PGS1 (CDP-diacylglycerol--glycerol-3-phosphate 3-phosphatidyltransferase, mitochondrial) in Homo sapiens

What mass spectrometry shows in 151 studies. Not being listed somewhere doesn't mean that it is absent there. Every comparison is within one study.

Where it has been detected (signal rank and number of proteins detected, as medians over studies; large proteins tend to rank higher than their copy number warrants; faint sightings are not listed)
JHOC-5 cells	#720 of 5100 (1 study)
bone marrow stromal stem cells	#630 of 3700 (1 study)
CaOV3 cells	#780 of 5000 (1 study)
OVSAHO cells	#800 of 5000 (1 study)
NIH:OVCAR-3 cells	#950 of 4900 (1 study)
sperm	#2600 of 6800 (2 studies)
frontal cortex	#2200 of 4100 (1 study)
A2780 cells	#2400 of 4900 (1 study)
induced hepatocytes	#2700 of 5900 (1 study)
CD4+ T cells	#3200 of 7700 (1 study)
skin tumor	#3000 of 6500 (1 study)
Flp-In T-REx 293 cells	#3400 of 8300 (1 study)
PEO1 cells	#3100 of 6300 (1 study)
RH36 cells	#2600 of 4300 (1 study)
ES-2 cells	#2800 of 4800 (1 study)
2-cell embryo	#3100 of 6100 (1 study)
brain	#3200 of 6300 (1 study)
occipital artery	#2700 of 4200 (1 study)
placenta barrier model	#3500 of 7000 (1 study)
iPSC-derived dopaminergic neurons	#3900 of 8800 (1 study)
white matter	#3500 of 6900 (1 study)
PANC-1 cells	#3900 of 8400 (1 study)
OVCAR-3 cells	#4000 of 8700 (2 studies, 2900 to 5100)
HSMM-C3 cells	#2800 of 4100 (1 study)
medulloblastoma	#4000 of 8200 (1 study)
medulloblastoma tumor	#4000 of 8300 (1 study)
glioma stem cells	#3800 of 7000 (1 study)
GAMG cells	#3900 of 7400 (1 study)
adrenal gland	#3800 of 6900 (2 studies, 3500 to 4100)
germinal vesicle oocytes	#3600 of 6000 (1 study)
HMy2.C1R cells	#4100 of 7700 (1 study)
HMC3 cells	#4200 of 8100 (2 studies, 3600 to 4800)
induced neurons	#4100 of 7600 (3 studies, 4000 to 4700)
fibroblasts	#4100 of 7600 (1 study)
SW1463 cells	#4400 of 8600 (1 study)
NCI-H660 cells	#4600 of 9500 (1 study)
SaOS-2 cells	#4000 of 7000 (1 study)
liver sinusoidal endothelial cells	#4000 of 6800 (1 study)
substantia nigra	#3400 of 5000 (2 studies, 3400 to 3500)
iPSC-derived endothelial cells	#4000 of 6700 (1 study)
T47D cells	#3800 of 6200 (2 studies, 3500 to 4100)
MIA PaCa-2 cells	#4500 of 8600 (1 study)
jejunal enteroids	#4000 of 6700 (1 study)
cerebral cortex	#3800 of 6100 (2 studies, 3300 to 4400)
patient-derived tumoroids	#4000 of 6600 (1 study)
DKFZ-BT66 cells	#3700 of 5700 (1 study)
astrocytes (Homo sapiens with Human immunodeficiency virus 1 with Severe acute respiratory syndrome coronavirus 2)	#3700 of 5600 (1 study)
PC-3 cells	#4600 of 8300 (2 studies, 4200 to 4900)
IGROV1 cells	#3600 of 5200 (1 study)
astrocytes (Homo sapiens with Severe acute respiratory syndrome coronavirus 2)	#3800 of 5600 (1 study)
colorectal cancer organoids	#4100 of 6400 (1 study)
iPSC-derived cardiomyocytes	#5300 of 11000 (1 study)
astrocytes	#3800 of 5600 (1 study)
OV231 cells	#4300 of 7200 (1 study)
MDA-MB-468 cells	#5300 of 11000 (1 study)
MDA-MB-231 cells	#5000 of 9300 (4 studies, 2100 to 6500)
kidney	#4100 of 6400 (1 study)
iPSC-derived neurons	#4500 of 7600 (2 studies, 4200 to 4800)
K562 cells	#4600 of 7700 (3 studies, 4400 to 5500)
LPS141 cells	#4300 of 6600 (1 study)
T-REx-293 cells	#5000 of 8900 (1 study)
prefrontal cortex	#4900 of 8500 (1 study)
HEK293 cells	#4900 of 8400 (8 studies, middle half 4300 to 5400)
A549 cells	#4500 of 7200 (3 studies, 4100 to 4700)
HEK293 Flp-In cells	#4900 of 8400 (1 study)
D283 Med cells	#5200 of 9600 (1 study)
induced pluripotent stem cells	#4700 of 7700 (6 studies, 4200 to 5000)
A375 cells	#5000 of 8500 (2 studies, 4400 to 5500)
SW480 cells	#5100 of 8800 (2 studies)
HepG2 cells	#4800 of 8000 (6 studies, 1900 to 5800)
HT-1080 cells	#4900 of 8200 (1 study)
liver metastasis	#4600 of 7000 (1 study)
BT-549 cells	#4600 of 7000 (1 study)
MEG-01 cells	#4700 of 7400 (1 study)
BE(2)-C cells	#4800 of 7400 (1 study)
SH-SY5Y cells	#4900 of 7500 (7 studies, 4300 to 6000)
cardiac endothelial cells	#5200 of 8400 (1 study)
HEK293T cells	#5000 of 8000 (10 studies, middle half 4400 to 5300)
melanoma cells	#4900 of 7400 (1 study)
lung endothelial cells	#5300 of 8500 (1 study)
kidney endothelial cells	#5300 of 8500 (1 study)
HCT116 cells	#5400 of 8800 (4 studies, 5200 to 6500)
JJN-3 cells	#5300 of 8400 (1 study)
HUVEC	#4900 of 7300 (2 studies, 4100 to 5700)
Jurkat cells	#5500 of 8800 (2 studies, 5000 to 5900)
RD cells	#5200 of 7700 (2 studies, 3300 to 7200)
endothelial colony forming cells	#5400 of 8300 (1 study)
U2OS cells	#5800 of 9300 (2 studies, 4800 to 6900)
lentoid bodies	#5600 of 8700 (1 study)
cerebral organoids	#5300 of 7800 (1 study)
blood outgrowth endothelial cells	#5500 of 8300 (1 study)
brain endothelial cells	#5600 of 8500 (1 study)
glioblastoma	#5500 of 8300 (2 studies, 4100 to 6900)
NCI-H929 cells	#5600 of 8500 (1 study)
liver endothelial cells	#5600 of 8400 (1 study)
cultured cancer cells	#5600 of 8300 (1 study)
iPSC-derived neural cells	#5700 of 8300 (1 study)
aortic endothelial cells	#5800 of 8600 (1 study)
1321N1 cells	#6500 of 11000 (1 study)
HT-29 cells	#6200 of 9400 (2 studies, 5700 to 6800)
ovarian tumor	#6100 of 8900 (1 study)
LS180 cells	#6700 of 11000 (1 study)
lymphoma cell lines	#6200 of 9100 (1 study)
LNCaP cells	#6100 of 8800 (1 study)
Merkel cell carcinoma xenograft tumor (Homo sapiens with Mus musculus)	#6800 of 11000 (1 study)
lung	#6600 of 9800 (2 studies, 5700 to 7400)
prostate cancer cells	#6700 of 9600 (1 study)
SK-MEL-28 cells	#7300 of 11000 (1 study)

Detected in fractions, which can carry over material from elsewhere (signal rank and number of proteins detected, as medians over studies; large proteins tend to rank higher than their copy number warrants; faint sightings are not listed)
THP-1 macrophages, lipid droplets	#460 of 1600 (1 study)

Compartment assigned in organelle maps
mitochondrion	NCI-H1568 cells, NCI-H1975 cells, NCI-H2009 cells, NCI-H727 cells, liver, HEK293 cells
mitochondrial membrane	HCC827 cells, NCI-H322 cells

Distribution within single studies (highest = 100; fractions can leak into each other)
T47D cells 100, HCC1419 cells 81, HCC38 cells 78, MDA-MB-157 cells 77, down to BT-20 cells 56
SK-N-AS cells 100, HEK293T cells 65, Jurkat cells 62, CAL-33 cells 31
CaOV3 cells 100, JHOC-5 cells 81, OVSAHO cells 68, NIH:OVCAR-3 cells 57, down to IGROV1 cells 16
fractions of MDA-MB-231 cells: large extracellular vesicles 100, motile vesicles 53, blebbisomes 24, small extracellular vesicles 6

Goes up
riboflavin-deficient vs 1 µM riboflavin medium, 144 h, in human A375 melanoma cells: 1.7-fold (n=5)
triple-negative breast tumor vs matched adjacent non-tumor tissue, in surgically resected breast tissue from patients with triple-negative breast cancer: 3.8-fold (n=9)
cortical organoids (IDMA medium) vs undifferentiated iPSCs, in 10-week cortical organoids differentiated from human induced pluripotent stem cells vs human induced pluripotent stem cells (UCLiOO017-A-1 line): 1.8-fold (n=3)
cortical organoids (BrainPhys medium) vs undifferentiated iPSCs, in 10-week cortical organoids differentiated from human induced pluripotent stem cells vs human induced pluripotent stem cells (UCLiOO017-A-1 line): 1.9-fold (n=3)
embryoid body differentiation vs undifferentiated stem cells, in embryoid bodies differentiated from human HS980 embryonic stem cells vs human HS980 embryonic stem cells: 1.4-fold (n=3)
doxycycline-induced EWSR1-FLI1 knockdown vs untreated, in human EW-1 Ewing sarcoma cells with doxycycline-inducible EWSR1-FLI1 shRNA: 1.6-fold (n=3)
auxin-induced UPF1 depletion (24 h) vs DMSO, in human HCT116 cells with auxin-inducible degron-tagged UPF1: 1.5-fold (n=4)
hypoxia (1% O2, 1 week) vs normoxia (21% O2), in human HEK293 wild-type cells: 1.7-fold (n=3)
chronic heat stress 39 °C for 1 day vs 37 °C, wild type, in human HEK293T cells: 1.6-fold (n=3)
chronic heat stress 39 °C for 4 days vs 37 °C, wild type, in human HEK293T cells: 1.9-fold (n=3)
chronic heat stress 39 °C for 4 days vs 37 °C, Hsp90α knockout, in human HEK293T cells: 1.6-fold (n=3)
venetoclax-azacitidine resistant subline vs parental, in human HL-60 acute myeloid leukemia cells: 2.1-fold (n=4)
Torin2 (24 h) vs DMSO, in human HMC3 microglial cells: 1.8-fold (n=3)
Inflachromene (5 days) vs untreated, in proliferative early-passage human IMR90 lung fibroblasts: 1.8-fold (n=3)
induced hepatocytes vs iPSCs, both control, in induced hepatocytes differentiated from human iPSCs in culture vs human induced pluripotent stem cells: 2.3-fold (n=5)
Ngn2-induced neurons (18 days) vs hiPSCs, in human hiPSC-derived Ngn2-induced neurons vs human hiPSCs: 6-fold (n=2)
day 8 vs day 0 of neuronal differentiation, in H9 human embryonic stem cells differentiating into induced neurons by NGN2 induction: 1.3-fold (n=2)
day 10 vs day 0 of neuronal differentiation, in H9 human embryonic stem cells differentiating into induced neurons by NGN2 induction: 1.3-fold (n=2)
day 12 vs day 0 of neuronal differentiation, in H9 human embryonic stem cells differentiating into induced neurons by NGN2 induction: 1.4-fold (n=2)
day 17 of differentiation vs day 0, in human induced pluripotent stem cells differentiated into keratinocytes in culture: 2-fold (n=5)
day 21 of neuronal differentiation vs undifferentiated iPSCs, in human KOLF2.1J iPSCs differentiated into neurons in culture: 1.7-fold (n=5)
day 7 of differentiation vs day 0 iPSCs, in human Ff-I01 iPSCs differentiated into hepatocyte-like cells in 2D culture: 1.7-fold (n=3)
day 9 of differentiation vs day 0 iPSCs, in human Ff-I01 iPSCs differentiated into hepatocyte-like cells in 2D culture: 1.5-fold (n=3)
day 11 of differentiation vs day 0 iPSCs, in human Ff-I01 iPSCs differentiated into hepatocyte-like cells in 2D culture: 1.5-fold (n=3)
day 13 of differentiation vs day 0 iPSCs, in human Ff-I01 iPSCs differentiated into hepatocyte-like cells in 2D culture: 1.5-fold (n=3)
day 21 of differentiation vs day 0 iPSCs, in human Ff-I01 iPSCs differentiated into hepatocyte-like cells in 2D culture: 1.8-fold (n=3)
imatinib-resistant ImR vs parental K562, both drug-free, in human K562 chronic myeloid leukemia cells and their imatinib-resistant derivative ImR: 1.7-fold (n=4)
tamoxifen-resistant (TAMR) cells with 4-hydroxytamoxifen vs parental cells in normal medium, in human MCF7 breast cancer cells: 1.7-fold (n=3)
cisplatin-resistant vs cisplatin-sensitive, in human MDA-MB-231 triple-negative breast cancer cells: quantified only in cisplatin resistant (n=3)
ONECUT2 induction with doxycycline vs uninduced, in human NCI-H510 small cell lung cancer cells with doxycycline-inducible ONECUT2: 2-fold (n=4)
PC3 prostate cancer cells vs benign RWPE-1 cells, both in MEM, in human PC3 prostate cancer cells vs human RWPE-1 benign prostate epithelial cells: 1.9-fold (n=3)
day 18 vs day 0 of neuronal induction, 2D culture, in human ReNcell neural stem cells differentiated into neurons: 1.6-fold (n=2)
day 8 vs day 0 of neuronal induction, 3D culture, in human ReNcell neural stem cells differentiated into neurons: 1.6-fold (n=2)
day 18 vs day 0 of neuronal induction, 3D culture, in human ReNcell neural stem cells differentiated into neurons: 1.6-fold (n=2)
doxycycline-induced EWSR1-FLI1 knockdown vs untreated, in human RH-1 Ewing sarcoma cells with doxycycline-inducible EWSR1-FLI1 shRNA: 1.7-fold (n=3)
differentiated vs undifferentiated, wild type, in human SH-SY5Y neuroblastoma cells: 1.6-fold (n=3)
FT671 vs DMSO, undifferentiated, in human SH-SY5Y neuroblastoma cells: 1.5-fold (n=3)
retinoic acid in 10% FBS for 6 days vs undifferentiated, in human SH-SY5Y neuroblastoma cells: 4.9-fold (n=3)
retinoic acid then retinoic acid plus TPA in 10% FBS for 6 days vs undifferentiated, in human SH-SY5Y neuroblastoma cells: 3.7-fold (n=3)
retinoic acid in 3% FBS for 6 days vs undifferentiated, in human SH-SY5Y neuroblastoma cells: 3.7-fold (n=3)
retinoic acid then retinoic acid plus TPA in 3% FBS for 6 days vs undifferentiated, in human SH-SY5Y neuroblastoma cells: 3-fold (n=3)
differentiation for 10 days vs undifferentiated, wild type, in human SH-SY5Y neuroblastoma cells: 1.7-fold (n=3)
SW620 vs SW480 cells, in human SW620 colorectal adenocarcinoma cells vs human SW480 colorectal adenocarcinoma cells: 1.3-fold (n=3)
PMA-differentiated M0 macrophages vs undifferentiated THP-1 monocytes, in PMA-differentiated human THP-1 macrophages vs human THP-1 cells: 2.1-fold (n=3)

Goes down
shRPL3 with RPL3L expression vs parental RPL3-expressing cells, both with doxycycline for 8 days, in human AC16 cardiomyocyte cell line cells: 1.9-fold (n=3)
EBV infection (4 days) vs uninfected, in primary B cells isolated from human peripheral blood and cultured: 2-fold (n=3)
EBV infection (7 days) vs uninfected, in primary B cells isolated from human peripheral blood and cultured: 2.5-fold (n=3)
EBV infection (14 days) vs uninfected, in primary B cells isolated from human peripheral blood and cultured: 2-fold (n=3)
iPSC 201B7 vs parental dermal fibroblasts, in human induced pluripotent stem cells 201B7 vs human dermal fibroblasts HDF1388 in culture: 1.7-fold (n=3)
passage 0 vs day 17 of differentiation, in human induced pluripotent stem cells differentiated into keratinocytes in culture: 1.5-fold (n=5)
48 h after enzymatic dissociation vs undissociated monolayer, in human induced pluripotent stem cell-derived retinal pigment epithelium monolayers: 1.3-fold (n=3)

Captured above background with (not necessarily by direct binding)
NDUFA9 pull-down vs mitochondrial-targeted control, empty vector, DMSO, in streptavidin pull-downs of mitochondrial fractions from human cultured cells expressing TurboID (BF) fusions: 4.5-fold (n=3)
ATP5A pull-down vs mitochondrial-targeted control, empty vector, DMSO, in streptavidin pull-downs of mitochondrial fractions from human cultured cells expressing TurboID (BF) fusions: 3-fold (n=3)
TOMM22-FLAG pull-down vs empty vector pull-down, both after tBu-PhoX crosslinking, in anti-FLAG pull-downs from mitochondria of human HEK293T cells: quantified only in TOMM22-FLAG crosslinked (n=5)
AFG3L2-His pull-down vs cells without His-tagged bait, in anti-His pull-downs from human HEK293T Flp-In T-REx cells after DSP cross-linking and digitonin lysis: 3.9-fold (n=4)
AFG3L2 E408Q-His pull-down vs cells without His-tagged bait, in anti-His pull-downs from human HEK293T Flp-In T-REx cells after DSP cross-linking and digitonin lysis: 2.5-fold (n=4)

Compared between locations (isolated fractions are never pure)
milk fat globule membrane fraction vs intact milk fat globules, in washed milk fat globules from human breast milk: 6.1-fold higher (n=12)
membrane/organelle fraction vs cytosol, resting cells, in Homo sapiens CD4+ T cells: 2.2-fold higher (n=3)
FOXJ1-positive vs FOXJ1-negative epithelium, in laser-microdissected epithelial cells from human fallopian tube lesions and high-grade serous carcinoma: 1.7-fold higher (n=25)
KURAMOCHI vs OVSAHO cells, in Homo sapiens: 1.7-fold lower (n=6)
KURAMOCHI vs CAOV3 cells, in Homo sapiens: 2.1-fold lower (n=6)
MoVes vs small EVs, in extracellular vesicles from human MDA-MB-231 breast cancer cells: 8.8-fold higher (n=3)